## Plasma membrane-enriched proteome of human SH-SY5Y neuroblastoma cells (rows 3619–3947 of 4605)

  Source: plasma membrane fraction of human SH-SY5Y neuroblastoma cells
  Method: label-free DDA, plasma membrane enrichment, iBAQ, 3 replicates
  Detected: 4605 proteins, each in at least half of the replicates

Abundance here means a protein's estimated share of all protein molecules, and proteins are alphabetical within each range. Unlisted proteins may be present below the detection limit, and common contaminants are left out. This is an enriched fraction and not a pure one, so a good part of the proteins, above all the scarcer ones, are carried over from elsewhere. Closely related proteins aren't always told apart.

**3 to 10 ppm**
  ABHD10 (Palmitoyl-protein thioesterase ABHD10, mitochondrial); known location: mitochondrion
  AIG1 (Androgen-induced gene 1 protein); known location: cell membrane
  AK3 (GTP:AMP phosphotransferase AK3, mitochondrial); known location: mitochondrion
  ANKIB1 (Ankyrin repeat and IBR domain-containing protein 1)
  ANO8 (Anoctamin-8); known location: cell membrane
  APRT (Adenine phosphoribosyltransferase); known location: cytoplasm
  ATP1A2 (Sodium/potassium-transporting ATPase subunit alpha-2); known location: membrane and cell membrane
  C17orf75 (Protein Njmu-R1); known location: Golgi and cytoplasmic vesicle
  C2CD2L (Phospholipid transfer protein C2CD2L); known location: endoplasmic reticulum and cell membrane
  C4B (Complement C4-B); known location: secreted and synapse
  CCDC50 (Coiled-coil domain-containing protein 50); known location: cytoplasm
  CCND1 (G1/S-specific cyclin-D1); known location: nucleus and cytoplasm
  CLSTN3 (Calsyntenin-3); known location: postsynaptic cell membrane and endoplasmic reticulum
  CNOT8 (CCR4-NOT transcription complex subunit 8); known location: cytoplasm and nucleus
  CORO7 (Coronin-7); known location: Golgi and cytoplasmic vesicle
  CRACD (Capping protein-inhibiting regulator of actin dynamics); known location: cytoplasm and cytosol
  CSTF2 (Cleavage stimulation factor subunit 2); known location: nucleus
  DBR1 (Lariat debranching enzyme); known location: nucleus
  DDX55 (ATP-dependent RNA helicase DDX55); known location: nucleus and nucleoplasm
  DLGAP4 (Disks large-associated protein 4); known location: membrane
  ECHDC1 (Ethylmalonyl-CoA decarboxylase); known location: cytoplasm and cytosol
  EFL1 (Elongation factor-like GTPase 1)
  EHD3 (EH domain-containing protein 3); known location: recycling endosome membrane and cell membrane
  EIF2B2 (Translation initiation factor eIF2B subunit beta); known location: cytoplasm and cytosol
  ELAC2 (Zinc phosphodiesterase ELAC protein 2); known location: mitochondrion and nucleus
  ELP2 (Elongator complex protein 2); known location: cytoplasm and nucleus
  EXOSC10 (Exosome complex component 10); known location: cytoplasm and nucleus
  EXT1 (Exostosin-1); known location: Golgi and endoplasmic reticulum
  FAM91A1 (Protein FAM91A1); known location: Golgi and cytoplasmic vesicle
  FOXRED1 (FAD-dependent oxidoreductase domain-containing protein 1); known location: mitochondrion
  FUCA2 (Plasma alpha-L-fucosidase); known location: secreted
  GATA3 (Trans-acting T-cell-specific transcription factor GATA-3); known location: nucleus
  GATAD2B (Transcriptional repressor p66-beta); known location: nucleus and chromosome
  GLMN (Glomulin)
  GMEB1 (Glucocorticoid modulatory element-binding protein 1); known location: nucleus and cytoplasm
  GPT2 (Alanine aminotransferase 2)
  HAUS8 (HAUS augmin-like complex subunit 8); known location: cytoplasm and cytoskeleton
  ICA1 (Islet cell autoantigen 1); known location: cytoplasm and cytosol
  ITPR2 (Inositol 1,4,5-trisphosphate-gated calcium channel ITPR2); known location: endoplasmic reticulum and cytoplasmic vesicle
  KLC4 (Kinesin light chain 4); known location: cytoplasm and cytoskeleton
  LRFN4 (Leucine-rich repeat and fibronectin type-III domain-containing protein 4); known location: membrane
  LRP10 (Low-density lipoprotein receptor-related protein 10); known location: membrane and coated pit
  LRP6 (Low-density lipoprotein receptor-related protein 6); known location: cell membrane and endoplasmic reticulum
  LSM14B (Protein LSM14 homolog B); known location: cytoplasm and cytoplasmic ribonucleoprotein granule
  MAP2 (Microtubule-associated protein 2); known location: cytoplasm and cytoskeleton
  MCUB (Calcium uniporter regulatory subunit MCUb, mitochondrial); known location: mitochondrion
  MGAT1 (Alpha-1,3-mannosyl-glycoprotein 2-beta-N-acetylglucosaminyltransferase); known location: Golgi and cytoplasm
  MORF4L1 (Mortality factor 4-like protein 1); known location: nucleus
  NAA25 (N-alpha-acetyltransferase 25, NatB auxiliary subunit); known location: cytoplasm
  NDUFAF6 (NADH dehydrogenase (ubiquinone) complex I, assembly factor 6); known location: mitochondrion and cytoplasm
  NECAP1 (Adaptin ear-binding coat-associated protein 1); known location: cytoplasmic vesicle and clathrin-coated vesicle membrane
  NEDD1 (Protein NEDD1); known location: cytoplasm and cytoskeleton
  NPDC1 (Neural proliferation differentiation and control protein 1); known location: membrane
  NUDT2 (Bis(5'-nucleosyl)-tetraphosphatase [asymmetrical])
  NUP160 (Nuclear pore complex protein Nup160); known location: nucleus and nuclear pore complex
  PCNX3 (Pecanex-like protein 3); known location: membrane
  PDPK1/PDPK2P (3-phosphoinositide-dependent protein kinase 1); known location: cytoplasm and nucleus
  PDXDC1 (Pyridoxal-dependent decarboxylase domain-containing protein 1)
  PEX16 (Peroxisomal membrane protein PEX16); known location: peroxisome
  PEX3 (Peroxisomal biogenesis factor 3); known location: peroxisome
  PGAP4 (GPI-N-acetylgalactosamine transferase PGAP4); known location: Golgi
  PIGN (GPI ethanolamine phosphate transferase 1); known location: endoplasmic reticulum
  PKD2 (Polycystin-2); known location: cell projection and cilium membrane
  PKMYT1 (Membrane-associated tyrosine- and threonine-specific cdc2-inhibitory kinase); known location: endoplasmic reticulum and Golgi
  PLEKHA6 (Pleckstrin homology domain-containing family A member 6)
  PLTP (Phospholipid transfer protein); known location: secreted and nucleus
  PNPLA8 (Calcium-independent phospholipase A2-gamma); known location: endoplasmic reticulum and mitochondrion
  POLD2 (DNA polymerase delta subunit 2); known location: nucleus
  POLG2 (DNA polymerase subunit gamma-2); known location: mitochondrion
  POLR1G (DNA-directed RNA polymerase I subunit RPA34); known location: nucleus and nucleolus
  POLR2D (DNA-directed RNA polymerase II subunit RPB4); known location: nucleus
  PPFIA1 (Liprin-alpha-1); known location: cytoplasm and cell cortex
  PPM1B (Protein phosphatase 1B); known location: cytoplasm and cytosol
  PSD3 (PH and SEC7 domain-containing protein 3); known location: cell membrane and cell projection
  PUS7 (Pseudouridylate synthase 7 homolog); known location: nucleus
  PXYLP1 (2-phosphoxylose phosphatase 1); known location: Golgi
  RAB11FIP2 (Rab11 family-interacting protein 2); known location: cell projection and phagocytic cup
  RAB27B (Ras-related protein Rab-27B); known location: membrane and late endosome
  RAF1 (RAF proto-oncogene serine/threonine-protein kinase); known location: cytoplasm and cell membrane
  RAI14 (Ankycorbin); known location: cytoplasm and cytoskeleton
  RASA4/RASA4B (Ras GTPase-activating protein 4); known location: cytoplasm and cytosol
  RPRD1A (Regulation of nuclear pre-mRNA domain-containing protein 1A); known location: nucleus
  SCAP (Sterol regulatory element-binding protein cleavage-activating protein); known location: endoplasmic reticulum and Golgi
  SMS (Spermine synthase)
  SPATS2L (SPATS2-like protein); known location: cytoplasm and nucleus
  STAM2 (Signal transducing adapter molecule 2); known location: cytoplasm and early endosome membrane
  SUGP2 (SURP and G-patch domain-containing protein 2); known location: nucleus
  TAF10 (Transcription initiation factor TFIID subunit 10); known location: nucleus
  TBC1D10B (TBC1 domain family member 10B); known location: cytoplasm and cell membrane
  TBCC (Tubulin-specific chaperone C); known location: cytoplasm
  TCP11L1 (T-complex protein 11-like protein 1)
  THOC3 (THO complex subunit 3); known location: nucleus
  THOC7 (THO complex subunit 7); known location: cytoplasm and nucleus
  TMTC2 (Protein O-mannosyl-transferase TMTC2); known location: membrane and endoplasmic reticulum
  TOP2A (DNA topoisomerase 2-alpha); known location: cytoplasm and nucleus
  TRPM7 (Transient receptor potential cation channel subfamily M member 7); known location: cell membrane and cytoplasmic vesicle membrane
  TSPYL5 (Testis-specific Y-encoded-like protein 5)
  TTYH2 (Protein tweety homolog 2); known location: cell membrane
  UFD1 (Ubiquitin recognition factor in ER-associated degradation protein 1); known location: nucleus and cytoplasm
  USP19 (Ubiquitin carboxyl-terminal hydrolase 19); known location: endoplasmic reticulum
  USP8 (Ubiquitin carboxyl-terminal hydrolase 8); known location: cytoplasm and nucleus
  USP9X (Ubiquitin carboxyl-terminal hydrolase 9X); known location: cytoplasm and cytosol
  UTP20 (Small subunit processome component 20 homolog); known location: nucleus and nucleolus
  VPS13C (Intermembrane lipid transfer protein VPS13C); known location: mitochondrion and lipid droplet
  WNK2 (Serine/threonine-protein kinase WNK2); known location: cytoplasm and cell membrane
  WRNIP1 (ATPase WRNIP1); known location: nucleus and cytoplasm
  XRCC1 (DNA repair protein XRCC1); known location: nucleus and chromosome
  ZNF512 (Zinc finger protein 512); known location: nucleus
  ZNRF1 (E3 ubiquitin-protein ligase ZNRF1); known location: endosome and lysosome

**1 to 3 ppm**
  AAK1 (AP2-associated protein kinase 1); known location: cell membrane and membrane
  AATF (Protein AATF); known location: nucleus and nucleolus
  ABHD13 (Protein ABHD13); known location: membrane
  ABHD17C (Alpha/beta hydrolase domain-containing protein 17C); known location: recycling endosome membrane and cell projection
  ACOT9 (Acyl-coenzyme A thioesterase 9, mitochondrial); known location: mitochondrion
  ACVR2A (Activin receptor type-2A); known location: cell membrane
  ADGRA3 (Adhesion G protein-coupled receptor A3); known location: membrane
  ADIPOR1 (Adiponectin receptor protein 1); known location: cell membrane
  ALDH16A1 (Aldehyde dehydrogenase family 16 member A1)
  ALKBH2 (DNA oxidative demethylase ALKBH2); known location: nucleus and nucleolus
  AMOTL1 (Angiomotin-like protein 1); known location: cell junction and tight junction
  ANXA7 (Annexin A7)
  ARFGAP2 (ADP-ribosylation factor GTPase-activating protein 2); known location: cytoplasm and Golgi
  ARHGEF11 (Rho guanine nucleotide exchange factor 11); known location: cytoplasm and membrane
  ARIH1 (E3 ubiquitin-protein ligase ARIH1); known location: cytoplasm and nucleus
  ASAP1 (Arf-GAP with SH3 domain, ANK repeat and PH domain-containing protein 1); known location: cytoplasm and membrane
  ASCC3 (Activating signal cointegrator 1 complex subunit 3); known location: nucleus and cytoplasm
  ATG4B (Cysteine protease ATG4B); known location: cytoplasm and cytosol
  ATG5 (Autophagy protein 5); known location: cytoplasm and preautophagosomal structure membrane
  ATXN2L (Ataxin-2-like protein); known location: membrane and cytoplasm
  B4GALT1 (Beta-1,4-galactosyltransferase 1); known location: Golgi and cell membrane
  BABAM1 (BRISC and BRCA1-A complex member 1); known location: cytoplasm and nucleus
  BAG5 (BAG family molecular chaperone regulator 5)
  BCHE (Cholinesterase); known location: secreted
  BDH1 (D-beta-hydroxybutyrate dehydrogenase, mitochondrial); known location: mitochondrion
  BOD1L1 (Biorientation of chromosomes in cell division protein 1-like 1); known location: chromosome
  CASP3 (Caspase-3); known location: cytoplasm
  CCDC88A (Girdin); known location: cell membrane and cytoplasm
  CCM2 (Cerebral cavernous malformations 2 protein); known location: cytoplasm
  CERT1 (Ceramide transfer protein); known location: cytoplasm and Golgi
  CGREF1 (Cell growth regulator with EF hand domain protein 1); known location: secreted
  CHRNA3 (Neuronal acetylcholine receptor subunit alpha-3); known location: synaptic cell membrane and cell membrane
  CHST3 (Carbohydrate sulfotransferase 3); known location: Golgi
  CKAP2 (Cytoskeleton-associated protein 2); known location: cytoplasm and cytoskeleton
  CLPX (ATP-dependent clpX-like chaperone, mitochondrial); known location: mitochondrion
  CLSTN1 (Calsyntenin-1); known location: postsynaptic cell membrane and endoplasmic reticulum
  CNOT3 (CCR4-NOT transcription complex subunit 3); known location: cytoplasm and nucleus
  COG3 (Conserved oligomeric Golgi complex subunit 3); known location: Golgi
  COG8 (Conserved oligomeric Golgi complex subunit 8); known location: Golgi
  COMMD10 (COMM domain-containing protein 10); known location: cytoplasm and nucleus
  COMMD5 (COMM domain-containing protein 5); known location: cytoplasm and nucleus
  COQ7 (NADPH-dependent 3-demethoxyubiquinone 3-hydroxylase, mitochondrial); known location: mitochondrion and nucleus
  CPNE2 (Copine-2); known location: cytoplasm and nucleus
  CPSF2 (Cleavage and polyadenylation specificity factor subunit 2); known location: nucleus
  CPSF4 (Cleavage and polyadenylation specificity factor subunit 4); known location: nucleus
  CRNKL1 (Crooked neck-like protein 1); known location: nucleus
  DCX (Neuronal migration protein doublecortin); known location: cytoplasm and cell projection
  DDI2 (Protein DDI1 homolog 2); known location: cytoplasm and cytosol
  DDX19B (ATP-dependent RNA helicase DDX19B); known location: cytoplasm and nucleus
  DDX52 (Probable ATP-dependent RNA helicase DDX52); known location: nucleus and nucleolus
  DHRS4/DHRS4L1 (Dehydrogenase/reductase SDR family member 4); known location: peroxisome and nucleus
  DHX38 (Pre-mRNA-splicing factor ATP-dependent RNA helicase PRP16); known location: nucleus
  DKK1 (Dickkopf-related protein 1); known location: secreted
  DLG5 (Disks large homolog 5); known location: cell junction and cell membrane
  DNAJB14 (DnaJ homolog subfamily B member 14); known location: endoplasmic reticulum and nucleus
  DNAJC2 (DnaJ homolog subfamily C member 2); known location: nucleus and cytoplasm
  DNM3 (Dynamin-3); known location: cytoplasm and cytoskeleton
  DOHH (Deoxyhypusine hydroxylase)
  DOP1A (Protein DOP1A); known location: Golgi
  DPCD (Protein DPCD)
  DPF2 (Zinc finger protein ubi-d4); known location: nucleus and cytoplasm
  EEFSEC (Selenocysteine-specific elongation factor); known location: cytoplasm and nucleus
  ELOA (Elongin-A); known location: nucleus
  EMG1 (Ribosomal RNA small subunit methyltransferase NEP1); known location: nucleus and nucleolus
  ENDOG (Endonuclease G, mitochondrial); known location: mitochondrion
  ETFDH (Electron transfer flavoprotein-ubiquinone oxidoreductase, mitochondrial); known location: mitochondrion
  ETNK1 (Ethanolamine kinase 1); known location: cytoplasm
  EYA3 (Protein phosphatase EYA3); known location: cytoplasm and nucleus
  FECH (Ferrochelatase, mitochondrial); known location: mitochondrion
  FHOD1 (FH1/FH2 domain-containing protein 1); known location: cytoplasm and cytoskeleton
  FMNL3 (Formin-like protein 3); known location: cytoplasm and cell membrane
  FMR1 (Fragile X messenger ribonucleoprotein 1); known location: cytoplasm and cytoplasmic ribonucleoprotein granule
  FRMD5 (FERM domain-containing protein 5); known location: membrane and cell junction
  GFM1 (Elongation factor G, mitochondrial); known location: mitochondrion
  GGA2 (ADP-ribosylation factor-binding protein GGA2); known location: Golgi and endosome membrane
  GLCCI1 (Glucocorticoid-induced transcript 1 protein)
  GMPR2 (GMP reductase 2)
  GNL3L (Guanine nucleotide-binding protein-like 3-like protein); known location: nucleus and nucleolus
  GOLGA2 (Golgin subfamily A member 2); known location: Golgi and endoplasmic reticulum
  GPR108 (Protein GPR108); known location: Golgi
  GSN (Gelsolin); known location: cytoplasm and cytoskeleton
  GTF2E2 (Transcription initiation factor IIE subunit beta); known location: nucleus
  GUCY1B1 (Guanylate cyclase soluble subunit beta-1); known location: cytoplasm
  GYS1 (Glycogen [starch] synthase, muscle)
  H6PD (GDH/6PGL endoplasmic bifunctional protein); known location: endoplasmic reticulum
  HGFAC (Hepatocyte growth factor activator serine protease); known location: secreted
  HTRA2 (Serine protease HTRA2, mitochondrial); known location: mitochondrion and endoplasmic reticulum
  IDI1 (Isopentenyl-diphosphate Delta-isomerase 1); known location: peroxisome
  ISLR2 (Immunoglobulin superfamily containing leucine-rich repeat protein 2); known location: cell membrane
  KIN (DNA/RNA-binding protein KIN17); known location: nucleus and cytoplasm
  KNSTRN (Small kinetochore-associated protein); known location: nucleus and chromosome
  LARP4 (La-related protein 4); known location: cytoplasm and stress granule
  LEMD3 (Inner nuclear membrane protein Man1); known location: nucleus
  LONP2 (Lon protease homolog 2, peroxisomal); known location: peroxisome
  LRFN3 (Leucine-rich repeat and fibronectin type-III domain-containing protein 3); known location: cell membrane and cell projection
  LRRC58 (Leucine-rich repeat-containing protein 58)
  LRWD1 (Leucine-rich repeat and WD repeat-containing protein 1); known location: nucleus and chromosome
  MACROD1 (ADP-ribose glycohydrolase MACROD1); known location: nucleus
  MACROH2A2 (Core histone macro-H2A.2); known location: nucleus and chromosome
  MCL1 (Induced myeloid leukemia cell differentiation protein Mcl-1); known location: membrane and cytoplasm
  MEGF8 (Multiple epidermal growth factor-like domains protein 8); known location: membrane
  METAP2 (Methionine aminopeptidase 2); known location: cytoplasm
  METTL2B/METTL2A (tRNA N(3)-cytidine methyltransferase METTL2B); known location: cytoplasm
  MIGA1 (Mitoguardin 1); known location: mitochondrion
  MIOS (GATOR2 complex protein MIOS); known location: lysosome
  MKLN1 (Muskelin); known location: cytoplasm and cytosol
  MLH1 (DNA mismatch repair protein Mlh1); known location: nucleus and chromosome
  MME (Neprilysin); known location: cell membrane
  MMTAG2 (Multiple myeloma tumor-associated protein 2)
  MNAT1 (CDK-activating kinase assembly factor MAT1); known location: nucleus
  MPDZ (Multiple PDZ domain protein); known location: cell membrane and apical cell membrane
  MRE11 (Double-strand break repair protein MRE11); known location: nucleus and chromosome
  MRPL21 (Large ribosomal subunit protein bL21m); known location: mitochondrion
  MRPL30 (Large ribosomal subunit protein uL30m); known location: mitochondrion
  MRPS2 (Small ribosomal subunit protein uS2m); known location: mitochondrion
  MRPS27 (Small ribosomal subunit protein mS27); known location: cytoplasm and mitochondrion
  MYO5A (Unconventional myosin-Va)
  NAA16 (N-alpha-acetyltransferase 16, NatA auxiliary subunit)
  NCAPG2 (Condensin-2 complex subunit G2); known location: nucleus
  NCAPH2 (Condensin-2 complex subunit H2); known location: nucleus and chromosome
  NELFA (Negative elongation factor A); known location: nucleus
  NF2 (Merlin); known location: cell projection and filopodium membrane
  NHLRC2 (NHL repeat-containing protein 2); known location: cytoplasm and cytosol
  NMD3 (60S ribosomal export protein NMD3); known location: cytoplasm and nucleus
  NOC4L (Nucleolar complex protein 4 homolog); known location: nucleus and nucleolus
  NOL6 (Nucleolar protein 6); known location: nucleus and nucleolus
  NOSIP (Nitric oxide synthase-interacting protein); known location: cytoplasm and nucleus
  NT5C2 (Cytosolic purine 5'-nucleotidase); known location: cytoplasm and cytosol
  NUMBL (Numb-like protein); known location: cytoplasm
  NUP214 (Nuclear pore complex protein Nup214); known location: nucleus and nuclear pore complex
  OSBPL11 (Oxysterol-binding protein-related protein 11); known location: late endosome membrane and Golgi
  PAK1 (Serine/threonine-protein kinase PAK 1); known location: cytoplasm and cell junction
  PBK (Lymphokine-activated killer T-cell-originated protein kinase)
  PCDH18 (Protocadherin-18); known location: cell membrane
  PCID2 (PCI domain-containing protein 2); known location: cytoplasm and nucleus
  PDE12 (2',5'-phosphodiesterase 12); known location: mitochondrion
  PDIA2 (Protein disulfide-isomerase A2); known location: endoplasmic reticulum
  PDK1 ([Pyruvate dehydrogenase (acetyl-transferring)] kinase isozyme 1, mitochondrial); known location: mitochondrion
  PDZD8 (PDZ domain-containing protein 8); known location: endoplasmic reticulum
  PEG10 (Retrotransposon-derived protein PEG10); known location: extracellular vesicle membrane and cytoplasm
  PEX13 (Peroxisomal membrane protein PEX13); known location: peroxisome
  PGM3 (Phosphoacetylglucosamine mutase)
  PHAX (Phosphorylated adapter RNA export protein); known location: nucleus and nucleoplasm
  PICK1 (PRKCA-binding protein); known location: cytoplasm and perinuclear region
  PIK3C3 (Phosphatidylinositol 3-kinase catalytic subunit type 3); known location: midbody and late endosome
  PISD (Phosphatidylserine decarboxylase proenzyme, mitochondrial); known location: mitochondrion and cytoplasm
  POLA2 (DNA polymerase alpha subunit B); known location: nucleus
  POLDIP3 (Polymerase delta-interacting protein 3); known location: nucleus and cytoplasm
  POLE (DNA polymerase epsilon catalytic subunit A); known location: nucleus
  POM121 (Nuclear envelope pore membrane protein POM 121); known location: nucleus and nuclear pore complex
  POM121C (Nuclear envelope pore membrane protein POM 121C); known location: nucleus and nuclear pore complex
  POMT1 (Protein O-mannosyl-transferase 1); known location: endoplasmic reticulum
  PPM1F (Protein phosphatase 1F)
  PPP2R5D (Serine/threonine-protein phosphatase 2A 56 kDa regulatory subunit delta isoform); known location: cytoplasm and nucleus
  PPP6R1 (Serine/threonine-protein phosphatase 6 regulatory subunit 1); known location: cytoplasm
  PRKD1 (Serine/threonine-protein kinase D1); known location: cytoplasm and cell membrane
  PRP4K (Serine/threonine-protein kinase PRP4 homolog); known location: nucleus and chromosome
  PRPF3 (U4/U6 small nuclear ribonucleoprotein Prp3); known location: nucleus
  PSMG1 (Proteasome assembly chaperone 1); known location: cytoplasm and endoplasmic reticulum
  PTCH1 (Protein patched homolog 1); known location: cell membrane
  PTPN12 (Tyrosine-protein phosphatase non-receptor type 12); known location: cytoplasm and cell junction
  PTPRE (Receptor-type tyrosine-protein phosphatase epsilon); known location: cell membrane and cytoplasm
  PTPRK (Receptor-type tyrosine-protein phosphatase kappa); known location: cell junction and adherens junction
  PUM1 (Pumilio homolog 1); known location: cytoplasm and p-body
  QNG1 (Queuosine 5'-phosphate N-glycosylase/hydrolase)
  RANBP3 (Ran-binding protein 3); known location: cytoplasm and nucleus
  RANBP6 (Ran-binding protein 6); known location: cytoplasm and nucleus
  RBM26 (RNA-binding protein 26)
  RBM27 (RNA-binding protein 27); known location: cytoplasm and nucleus
  RCOR1 (REST corepressor 1); known location: nucleus
  RFC1 (Replication factor C subunit 1); known location: nucleus
  RPS6KA3 (Ribosomal protein S6 kinase alpha-3); known location: nucleus and cytoplasm
  SAR1B (Small COPII coat GTPase SAR1B); known location: endoplasmic reticulum and Golgi
  SBF1 (Myotubularin-related protein 5); known location: cytoplasm and perinuclear region
  SDAD1 (Protein SDA1 homolog); known location: nucleus and nucleolus
  SEPTIN8 (Septin-8); known location: cytoplasm and cytoskeleton
  SH3GLB2 (Endophilin-B2); known location: cytoplasm
  SLC12A6 (Solute carrier family 12 member 6); known location: cell membrane and basolateral cell membrane
  SLC25A26 (Mitochondrial S-adenosylmethionine carrier protein); known location: mitochondrion
  SLC27A2 (Long-chain fatty acid transport protein 2); known location: endoplasmic reticulum and peroxisome
  SNX14 (Sorting nexin-14); known location: lysosome and late endosome membrane
  SNX19 (Sorting nexin-19); known location: early endosome membrane and cytoplasmic vesicle membrane
  SNX9 (Sorting nexin-9); known location: cytoplasmic vesicle membrane and cell membrane
  SRRM2 (Serine/arginine repetitive matrix protein 2); known location: nucleus
  STRIP1 (Striatin-interacting protein 1); known location: cytoplasm
  TATDN1 (Deoxyribonuclease TATDN1); known location: nucleus
  TBK1 (Serine/threonine-protein kinase TBK1); known location: cytoplasm
  THOC2 (THO complex subunit 2); known location: nucleus and cytoplasm
  THUMPD1 (THUMP domain-containing protein 1)
  TIAL1 (Nucleolysin TIAR); known location: nucleus and cytoplasm
  TIGAR (Fructose-2,6-bisphosphatase TIGAR); known location: cytoplasm and nucleus
  TLNRD1 (Talin rod domain-containing protein 1)
  TMEM248 (Transmembrane protein 248); known location: membrane
  TNS1 (Tensin-1); known location: cell surface and cell junction
  TP53BP2 (Apoptosis-stimulating of p53 protein 2); known location: cytoplasm and perinuclear region
  TRIP4 (Activating signal cointegrator 1); known location: nucleus and cytoplasm
  TRMT6 (tRNA (adenine(58)-N(1))-methyltransferase non-catalytic subunit TRM6); known location: nucleus
  TRPM4 (Transient receptor potential cation channel subfamily M member 4); known location: cell membrane and endoplasmic reticulum
  TRRAP (Transformation/transcription domain-associated protein); known location: nucleus
  TTC17 (Tetratricopeptide repeat protein 17); known location: cytoplasm and cell membrane
  TTI2 (TELO2-interacting protein 2)
  UBA3 (NEDD8-activating enzyme E1 catalytic subunit)
  UBE3C (Ubiquitin-protein ligase E3C)
  UBLCP1 (Ubiquitin-like domain-containing CTD phosphatase 1); known location: nucleus
  USP22 (Ubiquitin carboxyl-terminal hydrolase 22); known location: nucleus and cytoplasm
  VPS11 (Vacuolar protein sorting-associated protein 11 homolog); known location: endosome and late endosome membrane
  VPS52 (Vacuolar protein sorting-associated protein 52 homolog); known location: Golgi and endosome membrane
  VPS53 (Vacuolar protein sorting-associated protein 53 homolog); known location: Golgi and endosome membrane
  WBP11 (WW domain-binding protein 11); known location: nucleus and cytoplasm
  WDR41 (WD repeat-containing protein 41); known location: cytoplasm
  WDR43 (WD repeat-containing protein 43); known location: nucleus and nucleolus
  WDR59 (GATOR2 complex protein WDR59); known location: lysosome
  WNK1 (Serine/threonine-protein kinase WNK1); known location: cytoplasm and nucleus
  WWOX (WW domain-containing oxidoreductase); known location: cytoplasm and nucleus
  XKR5 (XK-related protein 5); known location: cell membrane
  YTHDC2 (3'-5' RNA helicase YTHDC2); known location: cytoplasm and perinuclear region
  ZC2HC1A (Zinc finger C2HC domain-containing protein 1A)
  ZC3H7A (Zinc finger CCCH domain-containing protein 7A); known location: nucleus
  ZDHHC2 (Palmitoyltransferase ZDHHC2); known location: postsynaptic density and postsynaptic recycling endosome membrane
  ZNF185 (Zinc finger protein 185); known location: cytoplasm and cytoskeleton